Tubulin beta chain (TUBB4B) in Sus scrofa

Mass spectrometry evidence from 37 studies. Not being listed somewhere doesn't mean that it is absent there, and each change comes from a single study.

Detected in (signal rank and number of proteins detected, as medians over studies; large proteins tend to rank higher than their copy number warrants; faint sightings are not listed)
sperm	#3 of 1700 (1 study)
cerebral cortex	#1 of 44 (1 study)
sperm	#12 of 1800 (1 study)
lung lower lobe	#17 of 3200 (1 study)
lung upper lobe	#18 of 2900 (1 study)
jejunum (Sus scrofa domesticus with Porcine epidemic diarrhea virus)	#16 of 1300 (1 study)
distal colon	#30 of 3200 (1 study)
airway leukocytes	#27 of 2400 (1 study)
lung	#38 of 4200 (2 studies, 14 to 61)
endometrium	#48 of 5100 (1 study)
cecum	#41 of 3500 (1 study)
jejunum	#25 of 1300 (1 study)
duodenum	#42 of 3500 (1 study)
caudate nucleus	#61 of 5100 (1 study)
small intestine submucosa	#34 of 1300 (1 study)
stomach pylorus	#52 of 3000 (1 study)
stomach fundus	#48 of 2400 (1 study)
proximal colon	#61 of 3500 (1 study)
pancreatic ductal organoids	#100 of 8300 (1 study)
cerebral cortex	#77 of 4600 (1 study)
jejunum	#68 of 3500 (1 study)
kidney	#70 of 3300 (1 study)
breast	#58 of 2200 (1 study)
ileum	#80 of 3300 (1 study)
longissimus dorsi muscle	#120 of 5100 (1 study)
vocal fold	#73 of 1600 (1 study)
granulosa cells	#130 of 3700 (2 studies, 8 to 260)
heart left ventricle	#110 of 2400 (2 studies, 90 to 140)
heart	#110 of 1400 (1 study)
skeletal muscle	#130 of 1900 (2 studies, 83 to 180)
glomerulus	#110 of 1400 (1 study)
pancreas	#360 of 6500 (2 studies, 120 to 590)
heart	#220 of 2400 (1 study)
anterior pituitary cells	#670 of 6400 (1 study)
liver	#380 of 1900 (1 study)
articular cartilage	#230 of 520 (1 study)
peripheral blood mononuclear cells	#570 of 2800 (1 study)
fermented sausage (Sus scrofa with Lactococcus lactis)	#560 of 1900 (1 study)

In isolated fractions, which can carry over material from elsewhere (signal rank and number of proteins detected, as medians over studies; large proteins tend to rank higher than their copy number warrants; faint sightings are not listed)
oviductal fluid, extracellular vesicles	#5 of 180 (1 study)
gastric parietal cells, stimulation-associated vesicles	#56 of 2400 (1 study)
breast, decellularized extracellular matrix	#42 of 1300 (1 study)
liver, microsomes	#57 of 1600 (1 study)
gastric parietal cells, tubulovesicles	#73 of 2400 (1 study)
stomach, decellularized extracellular matrix	#27 of 310 (1 study)
small intestine, extracellular matrix	#67 of 700 (1 study)
small intestine, decellularized extracellular matrix	#49 of 320 (1 study)
heart, extracellular matrix	#150 of 530 (1 study)
seminal plasma, extracellular vesicles	#310 of 1800 (1 study)
kidney, cytosol	#340 of 1600 (1 study)